Title: A0A0D3B4A5, Glutathione transferase, Brassica oleracea

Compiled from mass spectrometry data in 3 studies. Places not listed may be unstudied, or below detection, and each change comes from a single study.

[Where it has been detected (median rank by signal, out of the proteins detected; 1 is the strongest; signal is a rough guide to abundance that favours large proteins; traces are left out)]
seedling  #44 of 120 (1 study)
leaf  #1400 of 5200 (1 study)

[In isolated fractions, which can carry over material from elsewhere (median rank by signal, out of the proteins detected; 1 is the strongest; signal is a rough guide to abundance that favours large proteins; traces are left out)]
apoplast, extracellular vesicles  #240 of 890 (1 study)